**Pseudomonas aeruginosa PA14_53120, TenA family transcriptional regulator**

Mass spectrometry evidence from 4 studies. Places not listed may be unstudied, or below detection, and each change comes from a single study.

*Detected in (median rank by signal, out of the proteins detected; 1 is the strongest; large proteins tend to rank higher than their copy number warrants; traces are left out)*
- pellicle biofilm [no. 620 of 1800 (1 study)]
- cultured cells [no. 2300 of 3600 (2 studies, 1600 to 2900)]

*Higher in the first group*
- Pseudomonas aeruginosa PA14 liquid cultures; 6 h vs 1 h of growth: 1.9× (n=4)